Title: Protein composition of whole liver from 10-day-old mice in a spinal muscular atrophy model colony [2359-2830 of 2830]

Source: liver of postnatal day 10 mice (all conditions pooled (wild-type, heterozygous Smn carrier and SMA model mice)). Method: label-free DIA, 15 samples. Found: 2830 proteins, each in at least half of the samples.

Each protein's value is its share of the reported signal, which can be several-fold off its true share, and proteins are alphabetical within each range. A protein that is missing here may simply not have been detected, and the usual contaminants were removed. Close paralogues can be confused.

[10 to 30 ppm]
gene	accession	protein
A2m	Q6GQT1	Alpha-2-macroglobulin-P
Aaas	P58742	Aladin
Aars2	Q14CH7	Alanine--tRNA ligase, mitochondrial
Abcf2	Q99LE6	ATP-binding cassette sub-family F member 2
Abhd10	Q6PE15	Palmitoyl-protein thioesterase ABHD10, mitochondrial
Abhd2	Q9QXM0	Monoacylglycerol lipase ABHD2
Acbd3	Q8BMP6	Golgi resident protein GCP60
Acbd5	Q5XG73	Acyl-CoA-binding domain-containing protein 5
Ada	P03958	Adenosine deaminase
Adgre1	Q61549	Adhesion G protein-coupled receptor E1
Afdn	Q9QZQ1	Afadin
Afm	O89020	Afamin
Akt2	Q60823	RAC-beta serine/threonine-protein kinase
Aldh18a1	Q9Z110	Delta-1-pyrroline-5-carboxylate synthase
Ankrd28	Q505D1	Serine/threonine-protein phosphatase 6 regulatory ankyrin repeat subunit A
Ap3d1	O54774	AP-3 complex subunit delta-1
Ap3m1	Q9JKC8	AP-3 complex subunit mu-1
Apoc2	Q05020	Apolipoprotein C-II
Apom	Q9Z1R3	Apolipoprotein M
Arfgap3	Q9D8S3	ADP-ribosylation factor GTPase-activating protein 3
Arfgef1	G3X9K3	Brefeldin A-inhibited guanine nucleotide-exchange protein 1
Arhgap18	Q8K0Q5	Rho GTPase-activating protein 18
Arhgap35	Q91YM2	Rho GTPase-activating protein 35
Arhgef12	Q8R4H2	Rho guanine nucleotide exchange factor 12
Arih1	Q9Z1K5	E3 ubiquitin-protein ligase ARIH1
Arl1	P61211	ADP-ribosylation factor-like protein 1
Armc1	Q9D7A8	Armadillo repeat-containing protein 1
Ascc2	Q91WR3	Activating signal cointegrator 1 complex subunit 2
Aspscr1	Q8VBT9	Tether containing UBX domain for GLUT4
Atg16l1	Q8C0J2	Autophagy-related protein 16-1
Atg3	Q9CPX6	Ubiquitin-like-conjugating enzyme ATG3
Atp6v1c1	Q9Z1G3	V-type proton ATPase subunit C 1
Atpaf2	Q91YY4	ATP synthase mitochondrial F1 complex assembly factor 2
Atxn2	O70305	Ataxin-2
Baat	Q91X34	Bile acid-CoA:amino acid N-acyltransferase
Basp1	Q91XV3	Brain acid soluble protein 1
Bax	Q07813	Apoptosis regulator BAX
Bgn	P28653	Biglycan
Birc6	O88738	Dual E2 ubiquitin-conjugating enzyme/E3 ubiquitin-protein ligase BIRC6
Bloc1s3	Q5U5M8	Biogenesis of lysosome-related organelles complex 1 subunit 3
Bop1	P97452	Ribosome biogenesis protein BOP1
Bpgm	P15327	Bisphosphoglycerate mutase
Brcc3	P46737	Lys-63-specific deubiquitinase BRCC36
C1s1	Q8CG14	Complement C1s-1 subcomponent
C8g	Q8VCG4	Complement component C8 gamma chain
Cab39	Q06138	Calcium-binding protein 39
Cacybp	Q9CXW3	Calcyclin-binding protein
Ccdc124	Q9D8X2	Coiled-coil domain-containing protein 124
Ccdc50	Q810U5	Coiled-coil domain-containing protein 50
Ccdc6	D3YZP9	Coiled-coil domain-containing protein 6
Cd177	Q8R2S8	CD177 antigen
Cd5l	Q9QWK4	CD5 antigen-like
Cdk1	P11440	Cyclin-dependent kinase 1
Cdkn2aip	Q8BI72	CDKN2A-interacting protein
Ces1f	Q91WU0	Carboxylesterase 1F
Chchd2	Q9D1L0	Coiled-coil-helix-coiled-coil-helix domain-containing protein 2
Chmp2a	Q9DB34	Charged multivesicular body protein 2a
Ckap5	A2AGT5	Cytoskeleton-associated protein 5
Clasp2	Q8BRT1	CLIP-associating protein 2
Clca3a1	Q9QX15	Calcium-activated chloride channel regulator 3A-1
Clint1	Q99KN9	Clathrin interactor 1
Clip1	Q922J3	CAP-Gly domain-containing linker protein 1
Clptm1	Q8VBZ3	Putative lipid scramblase CLPTM1
Clu	Q06890	Clusterin
Cnn3	Q9DAW9	Calponin-3
Cnot3	Q8K0V4	CCR4-NOT transcription complex subunit 3
Col6a1	Q04857	Collagen alpha-1(VI) chain
Col6a2	Q02788	Collagen alpha-2(VI) chain
Commd1	Q8K4M5	COMM domain-containing protein 1
Cops2	P61202	COP9 signalosome complex subunit 2
Cops3	O88543	COP9 signalosome complex subunit 3
Cox20	Q9D7J4	Cytochrome c oxidase assembly protein COX20, mitochondrial
Cox7c	P17665	Cytochrome c oxidase subunit 7C, mitochondrial
Cpsf1	Q9EPU4	Cleavage and polyadenylation specificity factor subunit 1
Crip1	P63254	Cysteine-rich protein 1
Cryzl2	Q3UNZ8	Quinone oxidoreductase-like protein 2
Ctnnbl1	Q9CWL8	Beta-catenin-like protein 1
Ctu1	Q99J10	Cytoplasmic tRNA 2-thiolation protein 1
Cul2	Q9D4H8	Cullin-2
Cyb5b	Q9CQX2	Cytochrome b5 type B
Cybb	Q61093	NADPH oxidase 2
Cyp20a1	Q8BKE6	Cytochrome P450 20A1
Cyp2b10	P12791	Cytochrome P450 2B10
Dab2	P98078	Disabled homolog 2
Ddx27	Q921N6	Probable ATP-dependent RNA helicase DDX27
Ddx3y	Q62095	ATP-dependent RNA helicase DDX3Y
Dglucy	Q8BH86	D-glutamate cyclase, mitochondrial
Dhrs13	Q5SS80	Dehydrogenase/reductase SDR family member 13
Dhrs7	Q9CXR1	Dehydrogenase/reductase SDR family member 7
Dhx30	Q99PU8	ATP-dependent RNA helicase DHX30
Dhx36	Q8VHK9	ATP-dependent DNA/RNA helicase DHX36
Dmd	P11531	Dystrophin
Dpt	Q9QZZ6	Dermatopontin
Dqx1	Q924H9	ATP-dependent RNA helicase homolog DQX1
Dtx3l	Q3UIR3	E3 ubiquitin-protein ligase DTX3L
Dusp12	Q9D0T2	Dual specificity protein phosphatase 12
Dync1i2	O88487	Cytoplasmic dynein 1 intermediate chain 2
Dync1li2	Q6PDL0	Cytoplasmic dynein 1 light intermediate chain 2
Ears2	Q9CXJ1	Nondiscriminating glutamyl-tRNA synthetase EARS2, mitochondrial
Ecsit	Q9QZH6	Evolutionarily conserved signaling intermediate in Toll pathway, mitochondrial
Ehd4	Q9EQP2	EH domain-containing protein 4
Eif2ak2	Q03963	Interferon-induced, double-stranded RNA-activated protein kinase
Eif2b1	Q99LC8	Translation initiation factor eIF2B subunit alpha
Eif2d	Q61211	Eukaryotic translation initiation factor 2D
Eif2s2	Q99L45	Eukaryotic translation initiation factor 2 subunit 2
Eif3j1/Eif3j2	Q3UGC7	Eukaryotic translation initiation factor 3 subunit J-A
Eif4g2	Q62448	Eukaryotic translation initiation factor 4 gamma 2
Eif4g3	Q80XI3	Eukaryotic translation initiation factor 4 gamma 3
Eif4h	Q9WUK2	Eukaryotic translation initiation factor 4H
Elac2	Q80Y81	Zinc phosphodiesterase ELAC protein 2
Emd	O08579	Emerin
Epb41	P48193	Protein 4.1
Epdr1	Q99M71	Mammalian ependymin-related protein 1
Epn1	Q80VP1	Epsin-1
Eps15	P42567	Epidermal growth factor receptor substrate 15
Eps8l2	Q99K30	Epidermal growth factor receptor kinase substrate 8-like protein 2
Erbin	Q80TH2	Erbin
Erc1	Q99MI1	ELKS/Rab6-interacting/CAST family member 1
Erlec1	Q8VEH8	Endoplasmic reticulum lectin 1
Esrp2	Q8K0G8	Epithelial splicing regulatory protein 2
Esyt1	Q3U7R1	Extended synaptotagmin-1
Esyt2	Q3TZZ7	Extended synaptotagmin-2
Ewsr1	Q61545	RNA-binding protein EWS
Exoc7	O35250	Exocyst complex component 7
Exoc8	Q6PGF7	Exocyst complex component 8
Exosc6	Q8BTW3	Exosome complex component MTR3
F12	Q80YC5	Coagulation factor XII
Fam114a2	Q8VE88	Protein FAM114A2
Fam98b	Q80VD1	Protein FAM98B
Farp1	F8VPU2	FERM, ARHGEF and pleckstrin domain-containing protein 1
Fbln2	P37889	Fibulin-2
Fbxo4	Q8CHQ0	F-box only protein 4
Fcsk	Q7TMC8	L-fucose kinase
Fkbp10	Q61576	Peptidyl-prolyl cis-trans isomerase FKBP10
Flnc	Q8VHX6	Filamin-C
Fmod	P50608	Fibromodulin
Fn3krp	Q8K274	Ketosamine-3-kinase
Fuom	Q8R2K1	Fucose mutarotase
Fyco1	Q8VDC1	FYVE and coiled-coil domain-containing protein 1
Gak	Q99KY4	Cyclin-G-associated kinase
Gatad2a	Q8CHY6	Transcriptional repressor p66 alpha
Gatad2b	Q8VHR5	Transcriptional repressor p66-beta
Gbp2	Q9Z0E6	Guanylate-binding protein 2
Gcc2	Q8CHG3	GRIP and coiled-coil domain-containing protein 2
Ggct	Q9D7X8	Gamma-glutamylcyclotransferase
Glipr2	Q9CYL5	Golgi-associated plant pathogenesis-related protein 1
Gmds	Q8K0C9	GDP-mannose 4,6 dehydratase
Golga5	Q9QYE6	Golgin subfamily A member 5
Gtpbp1	O08582	GTP-binding protein 1
H2-K1	P01901	H-2 class I histocompatibility antigen, K-B alpha chain
Hacd3	Q8K2C9	Very-long-chain (3R)-3-hydroxyacyl-CoA dehydratase 3
Hbs1l	Q69ZS7	HBS1-like protein
Hectd1	Q69ZR2	E3 ubiquitin-protein ligase HECTD1
Helz2	E9QAM5	3'-5' exoribonuclease HELZ2
Hemgn	Q9ERZ0	Hemogen
Hgh1	Q8C3I8	Protein HGH1 homolog
Hpn	O35453	Serine protease hepsin
Hs1bp3	Q3TC93	HCLS1-binding protein 3
Hsd17b7	O88736	3-keto-steroid reductase/17-beta-hydroxysteroid dehydrogenase 7
Icam2	P35330	Intercellular adhesion molecule 2
Ifi204	P0DOV2	Interferon-activable protein 204
Ifih1	Q8R5F7	Interferon-induced helicase C domain-containing protein 1
Ighg2b	P01867	Immunoglobulin heavy constant gamma 2B
Inpp5d	Q9ES52	Phosphatidylinositol 3,4,5-trisphosphate 5-phosphatase 1
Iscu	Q9D7P6	Iron-sulfur cluster assembly enzyme ISCU
Itga2b	Q9QUM0	Integrin alpha-IIb
Itgal	P24063	Integrin alpha-L
Itgav	P43406	Integrin alpha-V
Itih1	Q61702	Inter-alpha-trypsin inhibitor heavy chain H1
Itpr2	Q9Z329	Inositol 1,4,5-trisphosphate-gated calcium channel ITPR2
Kif21a	Q9QXL2	Kinesin-like protein KIF21A
Krt19	P19001	Keratin, type I cytoskeletal 19
Kti12	Q9D1R2	Protein KTI12 homolog
Ldhd	Q7TNG8	Probable D-lactate dehydrogenase, mitochondrial
Ldlr	P35951	Low-density lipoprotein receptor
Lig1	P37913	DNA ligase 1
Llgl2	Q3TJ91	LLGL scribble cell polarity complex component 2
Lnpep	Q8C129	Leucyl-cystinyl aminopeptidase
Lrfn1	Q2WF71	Leucine-rich repeat and fibronectin type III domain-containing protein 1
Lsp1	P19973	Lymphocyte-specific protein 1
Luc7l3	Q5SUF2	Luc7-like protein 3
Lxn	P70202	Latexin
Magt1	Q9CQY5	Dolichyl-diphosphooligosaccharide--protein glycosyltransferase subunit MAGT1
Map2k3/Map2k6	O09110	Dual specificity mitogen-activated protein kinase kinase 3
Map7d1	A2AJI0	MAP7 domain-containing protein 1
Mcmbp	Q8R3C0	Mini-chromosome maintenance complex-binding protein
Mcu	Q3UMR5	Calcium uniporter protein, mitochondrial
Mettl16	Q9CQG2	RNA N(6)-adenosine-methyltransferase METTL16
Mfn1	Q811U4	Mitofusin-1
Mipep	A6H611	Mitochondrial intermediate peptidase
Mmaa	Q8C7H1	Methylmalonic aciduria type A homolog, mitochondrial
Mocs3	A2BDX3	Adenylyltransferase and sulfurtransferase MOCS3
Mospd2	Q9CWP6	Motile sperm domain-containing protein 2
Mrpl14	Q9D1I6	Large ribosomal subunit protein uL14m
Mrpl41	Q9CQN7	Large ribosomal subunit protein mL41
Mrpl44	Q9CY73	Large ribosomal subunit protein mL44
Mrps31	Q61733	Small ribosomal subunit protein mS31
Mrps35	Q8BJZ4	Small ribosomal subunit protein mS35
Mrps9	Q9D7N3	Small ribosomal subunit protein uS9m
Mrrf	Q9D6S7	Ribosome-recycling factor, mitochondrial
Msh6	P54276	DNA mismatch repair protein Msh6
Mt1	P02802	Metallothionein-1
Mt2	P02798	Metallothionein-2
Mtfp1	Q9CRB8	Mitochondrial fission process protein 1
Mtfr1l	Q9CWE0	Mitochondrial fission regulator 1-like
Mtx2	O88441	Metaxin-2
Myh14	Q6URW6	Myosin-14
Myl1	P05977	Myosin light chain 1/3, skeletal muscle isoform
Myo6	Q64331	Unconventional myosin-VI
Naa50	Q6PGB6	N-alpha-acetyltransferase 50
Nadsyn1	Q711T7	Glutamine-dependent NAD(+) synthetase
Nat10	Q8K224	RNA cytidine acetyltransferase
Ncaph	Q8C156	Condensin complex subunit 2
Ncf4	P97369	Neutrophil cytosol factor 4
Ndufb6	Q3UIU2	NADH dehydrogenase [ubiquinone] 1 beta subcomplex subunit 6
Ndufb7	Q9CR61	NADH dehydrogenase [ubiquinone] 1 beta subcomplex subunit 7
Nek9	Q8K1R7	Serine/threonine-protein kinase Nek9
Nemf	Q8CCP0	Ribosome quality control complex subunit NEMF
Ngly1	Q9JI78	Peptide-N(4)-(N-acetyl-beta-glucosaminyl)asparagine amidase
Nherf2	Q9JHL1	Na(+)/H(+) exchange regulatory cofactor NHE-RF2
Nifk	Q91VE6	MKI67 FHA domain-interacting nucleolar phosphoprotein
Nipsnap2	O55126	Protein NipSnap homolog 2
Nlrx1	Q3TL44	NLR family member X1
Nmi	O35309	N-myc-interactor
Nt5e	Q61503	5'-nucleotidase
Nub1	P54729	NEDD8 ultimate buster 1
Nudt2	P56380	Bis(5'-nucleosyl)-tetraphosphatase [asymmetrical]
Nufip2	Q5F2E7	FMR1-interacting protein NUFIP2
Nup214	Q80U93	Nuclear pore complex protein Nup214
Nup43	P59235	Nucleoporin Nup43
Nup88	Q8CEC0	Nuclear pore complex protein Nup88
Nxf1	Q99JX7	Nuclear RNA export factor 1
Ociad2	Q9D8W7	OCIA domain-containing protein 2
Ogfr	Q99PG2	Opioid growth factor receptor
Osbpl11	Q8CI95	Oxysterol-binding protein-related protein 11
Osbpl9	A2A8Z1	Oxysterol-binding protein-related protein 9
Oxnad1	Q8VE38	Oxidoreductase NAD-binding domain-containing protein 1
Pacsin3	Q99JB8	Protein kinase C and casein kinase II substrate protein 3
Pafah2	Q8VDG7	Platelet-activating factor acetylhydrolase 2, cytoplasmic
Palmd	Q9JHU2	Palmdelphin
Pam16	Q9CQV1	Mitochondrial import inner membrane translocase subunit TIM16
Pars2	Q8CFI5	Probable proline--tRNA ligase, mitochondrial
Parva	Q9EPC1	Alpha-parvin
Pcnp	Q6P8I4	PEST proteolytic signal-containing nuclear protein
Pepd	Q11136	Xaa-Pro dipeptidase
Pex19	Q8VCI5	Peroxisomal biogenesis factor 19
Pfkfb1	P70266	6-phosphofructo-2-kinase/fructose-2,6-bisphosphatase 1
Pglyrp1	O88593	Peptidoglycan recognition protein 1
Pigk	Q9CXY9	GPI-anchor transamidase
Pigw	Q8C398	Glucosaminyl-phosphatidylinositol-acyltransferase PIGW
Pip4k2b	Q80XI4	Phosphatidylinositol 5-phosphate 4-kinase type-2 beta
Pkn1	P70268	Serine/threonine-protein kinase N1
Plcg2	Q8CIH5	1-phosphatidylinositol 4,5-bisphosphate phosphodiesterase gamma-2
Plekha7	Q3UIL6	Pleckstrin homology domain-containing family A member 7
Plod1	Q9R0E2	Procollagen-lysine,2-oxoglutarate 5-dioxygenase 1
Plxnb1	Q8CJH3	Plexin-B1
Pml	Q60953	Protein PML
Pnn	O35691	Pinin
Pola2	P33611	DNA polymerase alpha subunit B
Pold1	P52431	DNA polymerase delta catalytic subunit
Poldip3	Q8BG81	Polymerase delta-interacting protein 3
Polr2b	Q8CFI7	DNA-directed RNA polymerase II subunit RPB2
Postn	Q62009	Periostin
Ppif	Q99KR7	Peptidyl-prolyl cis-trans isomerase F, mitochondrial
Ppip5k2	Q6ZQB6	Inositol hexakisphosphate and diphosphoinositol-pentakisphosphate kinase 2
Ppp1r8	Q8R3G1	Nuclear inhibitor of protein phosphatase 1
Ppp1r9b	Q6R891	Neurabin-2
Ppp2r5a	Q6PD03	Serine/threonine-protein phosphatase 2A 56 kDa regulatory subunit alpha isoform
Ppp4r3a	Q6P2K6	Serine/threonine-protein phosphatase 4 regulatory subunit 3A
Ppt1	O88531	Palmitoyl-protein thioesterase 1
Prmt1	Q9JIF0	Protein arginine N-methyltransferase 1
Proc	P33587	Vitamin K-dependent protein C
Prune1	Q8BIW1	Exopolyphosphatase PRUNE1
Psip1	Q99JF8	PC4 and SFRS1-interacting protein
Ptgs1	P22437	Prostaglandin G/H synthase 1
Ptma	P26350	Prothymosin alpha
Ptprf	A2A8L5	Receptor-type tyrosine-protein phosphatase F
Q5EBG8	Q5EBG8	Uncharacterized protein C1orf50 homolog
Rab32	Q9CZE3	Ras-related protein Rab-32
Rab3gap1	Q80UJ7	Rab3 GTPase-activating protein catalytic subunit
Rab3gap2	Q8BMG7	Rab3 GTPase-activating protein non-catalytic subunit
Rab8b	P61028	Ras-related protein Rab-8B
Rad23a	P54726	UV excision repair protein RAD23 homolog A
Ranbp3	Q9CT10	Ran-binding protein 3
Rap1gds1	E9Q912	Rap1 GTPase-GDP dissociation stimulator 1
Rasip1	Q3U0S6	Ras-interacting protein 1
Rbm15	Q0VBL3	RNA-binding protein 15
Rbm17	Q8JZX4	Splicing factor 45
Rbm47	Q91WT8	RNA-binding protein 47
Rcbtb2	Q99LJ7	RCC1 and BTB domain-containing protein 2
Rcn3	Q8BH97	Reticulocalbin-3
Rexo2	Q9D8S4	Oligoribonuclease, mitochondrial
Ripk3	Q9QZL0	Receptor-interacting serine/threonine-protein kinase 3
Rmdn1	Q9DCV4	Regulator of microtubule dynamics protein 1
Rnf20	Q5DTM8	E3 ubiquitin-protein ligase BRE1A
Rock1	P70335	Rho-associated protein kinase 1
Rragd/Rragc	Q7TT45	Ras-related GTP-binding protein D
Rrp12	Q6P5B0	RRP12-like protein
Rsl1d1	Q8BVY0	Ribosomal L1 domain-containing protein 1
Rufy3	Q9D394	Protein RUFY3
S100a8	P27005	Protein S100-A8
Scfd2	Q8BTY8	Sec1 family domain-containing protein 2
Scgb1a1	Q06318	Uteroglobin
Sco2	Q8VCL2	Protein SCO2 homolog, mitochondrial
Sdf2	Q9DCT5	Stromal cell-derived factor 2
Sec62	Q8BU14	Translocation protein SEC62
Selenof	Q9ERR7	Selenoprotein F
Septin10	Q8C650	Septin-10
Septin4	P28661	Septin-4
Septin6	Q9R1T4	Septin-6
Serpina1e	Q00898	Alpha-1-antitrypsin 1-5
Serpinb1a	Q9D154	Leukocyte elastase inhibitor A
Serpind1	P49182	Heparin cofactor 2
Serping1	P97290	Plasma protease C1 inhibitor
Sf3a2	Q62203	Splicing factor 3A subunit 2
Sf3b5	Q923D4	Splicing factor 3B subunit 5
Sgpl1	Q8R0X7	Sphingosine-1-phosphate lyase 1
Sh3glb2	Q8R3V5	Endophilin-B2
Shc1	P98083	SHC-transforming protein 1
Siglec1	Q62230	Sialoadhesin
Sipa1	P46062	Signal-induced proliferation-associated protein 1
Slain2	Q8CI08	SLAIN motif-containing protein 2
Slc25a23	Q6GQS1	Mitochondrial adenyl nucleotide antiporter SLC25A23
Slk	O54988	STE20-like serine/threonine-protein kinase
Smarca4	Q3TKT4	SWI/SNF-related matrix-associated actin-dependent regulator of chromatin subfamily A member 4
Smc2	Q8CG48	Structural maintenance of chromosomes protein 2
Smchd1	Q6P5D8	Structural maintenance of chromosomes flexible hinge domain-containing protein 1
Snap47	Q8R570	Synaptosomal-associated protein 47
Snca	O55042	Alpha-synuclein
Snrnp40	Q6PE01	U5 small nuclear ribonucleoprotein 40 kDa protein
Snrpg	P62309	Small nuclear ribonucleoprotein G
Sntb2	Q61235	Beta-2-syntrophin
Sorbs3	Q9R1Z8	Vinexin
Spart	Q8R1X6	Spartin
Spcs3	Q6ZWQ7	Signal peptidase complex subunit 3
Sphk2	Q9JIA7	Sphingosine kinase 2
Spns1	Q8R0G7	Protein spinster homolog 1
Srbd1	Q497V5	S1 RNA-binding domain-containing protein 1
Stk26	Q99JT2	Serine/threonine-protein kinase 26
Stk3	Q9JI10	Serine/threonine-protein kinase 3
Stt3b	Q3TDQ1	Dolichyl-diphosphooligosaccharide--protein glycosyltransferase subunit STT3B
Stxbp3	Q60770	Syntaxin-binding protein 3
Sugct	Q7TNE1	Succinyl-CoA:glutarate CoA-transferase
Sumf1	Q8R0F3	Formylglycine-generating enzyme
Sun2	Q8BJS4	SUN domain-containing protein 2
Supt5h	O55201	Transcription elongation factor SPT5
Surf1	P09925	Surfeit locus protein 1
Svil	Q8K4L3	Supervillin
Syap1	Q9D5V6	Synapse-associated protein 1
Taf5	Q8C092	Transcription initiation factor TFIID subunit 5
Tagln	P37804	Transgelin
Tars3	Q8BLY2	Threonine--tRNA ligase 2, cytoplasmic
Tbc1d15	Q9CXF4	TBC1 domain family member 15
Tbc1d9b	Q5SVR0	TBC1 domain family member 9B
Tbcb	Q9D1E6	Tubulin-folding cofactor B
Tbl1x	Q9QXE7	F-box-like/WD repeat-containing protein TBL1X
Tcea1	P10711	Transcription elongation factor A protein 1
Tcerg1	Q8CGF7	Transcription elongation regulator 1
Tcof1	O08784	Treacle protein
Thoc7	Q7TMY4	THO complex subunit 7 homolog
Timm10b	Q9WV96	Mitochondrial import inner membrane translocase subunit Tim10 B
Tm9sf2	P58021	Transmembrane 9 superfamily member 2
Tmprss6	Q9DBI0	Transmembrane protease serine 6
Tnc	Q80YX1	Tenascin
Tns3	Q5SSZ5	Tensin-3
Top1	Q04750	DNA topoisomerase 1
Tpd52	Q62393	Tumor protein D52
Tprkb	Q8QZZ7	EKC/KEOPS complex subunit Tprkb
Tra2b	P62996	Transformer-2 protein homolog beta
Trappc11	B2RXC1	Trafficking protein particle complex subunit 11
Trim14	Q8BVW3	Tripartite motif-containing protein 14
Trmt1l	A2RSY6	tRNA (guanine(27)-N(2))-dimethyltransferase
Trnt1	Q8K1J6	CCA tRNA nucleotidyltransferase 1, mitochondrial
Ttc1	Q91Z38	Tetratricopeptide repeat protein 1
Tuba8	Q9JJZ2	Tubulin alpha-8 chain
Txndc9	Q9CQ79	Thioredoxin domain-containing protein 9
Tyms	P07607	Thymidylate synthase
U2surp	Q6NV83	U2 snRNP-associated SURP motif-containing protein
Uba6	Q8C7R4	Ubiquitin-like modifier-activating enzyme 6
Ubac1	Q8VDI7	Ubiquitin-associated domain-containing protein 1
Ubap2	Q91VX2	Ubiquitin-associated protein 2
Ube2o	Q6ZPJ3	(E3-independent) E2 ubiquitin-conjugating enzyme UBE2O
Ubtf	P25976	Nucleolar transcription factor 1
Uck1	P52623	Uridine-cytidine kinase 1
Upf2	A2AT37	Regulator of nonsense transcripts 2
Usp19	Q3UJD6	Ubiquitin carboxyl-terminal hydrolase 19
Vma22	Q8VE99	Vacuolar ATPase assembly protein VMA22
Vnn1	Q9Z0K8	Pantetheinase
Vps13c	Q8BX70	Intermembrane lipid transfer protein VPS13C
Vps25	Q9CQ80	Vacuolar protein-sorting-associated protein 25
Vps51	Q3UVL4	Vacuolar protein sorting-associated protein 51 homolog
Vrk1	Q80X41	Serine/threonine-protein kinase VRK1
Vwf	Q8CIZ8	von Willebrand factor
Wbp11	Q923D5	WW domain-binding protein 11
Wdr11	Q8K1X1	WD repeat-containing protein 11
Wdr26	Q8C6G8	WD repeat-containing protein 26
Wdr43	Q6ZQL4	WD repeat-containing protein 43
Wipf1	Q8K1I7	WAS/WASL-interacting protein family member 1
Wiz	O88286	Protein Wiz
Wrnip1	Q91XU0	ATPase WRNIP1
Xpo7	Q9EPK7	Exportin-7
Zc3h15	Q3TIV5	Zinc finger CCCH domain-containing protein 15
Zfr	O88532	Zinc finger RNA-binding protein

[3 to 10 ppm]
symbol	accession	name
Abhd5	Q9DBL9	1-acylglycerol-3-phosphate O-acyltransferase ABHD5
Agps	Q8C0I1	Alkyldihydroxyacetonephosphate synthase, peroxisomal
Aldh3b2/Aldh3b3/Aldh3b1	E9Q3E1	Aldehyde dehydrogenase family 3 member B2
Amy2a5	P00688	Pancreatic alpha-amylase 2a5
Ank1	Q02357	Ankyrin-1
Ano10	Q8BH79	Anoctamin-10
Arf6	P62331	ADP-ribosylation factor 6
Arhgap25	Q8BYW1	Rho GTPase-activating protein 25
Arhgap45	Q3TBD2	Rho GTPase-activating protein 45
Aspa	Q8R3P0	Aspartoacylase
Atp1b3	P97370	Sodium/potassium-transporting ATPase subunit beta-3
Banf1	O54962	Barrier-to-autointegration factor
Cenpv	Q9CXS4	Centromere protein V
Cfp	P11680	Properdin
Chmp7	Q8R1T1	Charged multivesicular body protein 7
Cyp2c54	Q6XVG2	Cytochrome P450 2C54
Eno3	P21550	Beta-enolase
Enpp1	P06802	Ectonucleotide pyrophosphatase/phosphodiesterase family member 1
Epb41l5	Q8BGS1	Band 4.1-like protein 5
Eps15l1	Q60902	Epidermal growth factor receptor substrate 15-like 1
Fcho2	Q3UQN2	F-BAR domain only protein 2
Flot1	O08917	Flotillin-1
Gbp7	Q91Z40	Guanylate-binding protein 7
Gorasp1	Q91X51	Golgi reassembly-stacking protein 1
Gtf3c5	Q8R2T8	General transcription factor 3C polypeptide 5
H2bc14	P10854	Histone H2B type 1-M
Hk1	P17710	Hexokinase-1
Ints1	Q6P4S8	Integrator complex subunit 1
Irf3	P70671	Interferon regulatory factor 3
Klhl25	Q8R2P1	Kelch-like protein 25
Magix	Q4KL35	PDZ domain-containing protein MAGIX
Manba	Q8K2I4	Beta-mannosidase
Mctp2	Q5RJH2	Multiple C2 and transmembrane domain-containing protein 2
Meak7	Q8K0P3	MTOR-associated protein MEAK7
Mtnd5	P03921	NADH-ubiquinone oxidoreductase chain 5
Myh11	O08638	Myosin-11
Myo1g	Q5SUA5	Unconventional myosin-Ig
Nceh1	Q8BLF1	Neutral cholesterol ester hydrolase 1
Nsdhl	Q9R1J0	Sterol-4-alpha-carboxylate 3-dehydrogenase, decarboxylating
Pdk4	O70571	[Pyruvate dehydrogenase (acetyl-transferring)] kinase isozyme 4, mitochondrial
Peg3	Q3URU2	Paternally-expressed gene 3 protein
Pex16	Q91XC9	Peroxisomal membrane protein PEX16
Pik3r4	Q8VD65	Phosphoinositide 3-kinase regulatory subunit 4
Plcb3	P51432	1-phosphatidylinositol 4,5-bisphosphate phosphodiesterase beta-3
Plcl2	Q8K394	Inactive phospholipase C-like protein 2
Pnliprp1	Q5BKQ4	Inactive pancreatic lipase-related protein 1
Rabep2	Q91WG2	Rab GTPase-binding effector protein 2
Sdhd	Q9CXV1	Succinate dehydrogenase [ubiquinone] cytochrome b small subunit, mitochondrial
Sec11a	Q9R0P6	Signal peptidase complex catalytic subunit SEC11A
Serpina11	Q8CIE0	Serpin A11
Shtn1	Q8K2Q9	Shootin-1
Sirt2	Q8VDQ8	NAD-dependent protein deacetylase sirtuin-2
Slc35d1	A2AKQ0	Nucleotide sugar transporter SLC35D1
Sptb	P15508	Spectrin beta chain, erythrocytic
Tap1	P21958	Antigen peptide transporter 1
Tmx4	Q8C0L0	Thioredoxin-related transmembrane protein 4
Trim47	Q8C0E3	E3 ubiquitin-protein ligase TRIM47
Uap1	Q91YN5	UDP-N-acetylhexosamine pyrophosphorylase
Usp16	Q99LG0	Ubiquitin carboxyl-terminal hydrolase 16
Vps45	P97390	Vacuolar protein sorting-associated protein 45
Wars2	Q9CYK1	Tryptophan--tRNA ligase, mitochondrial
Xrcc6	P23475	X-ray repair cross-complementing protein 6
Zc3hc1	Q80YV2	Zinc finger C3HC-type protein 1

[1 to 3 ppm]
gene	accession	protein_name
Atxn10	P28658	Ataxin-10
Dus3l	Q91XI1	tRNA-dihydrouridine(47) synthase [NAD(P)(+)]-like
Fhip2a	Q8CDM8	FHF complex subunit HOOK interacting protein 2A
Iws1	Q8C1D8	Protein IWS1 homolog
Mpi	Q924M7	Mannose-6-phosphate isomerase
Ncf1	Q09014	Neutrophil cytosol factor 1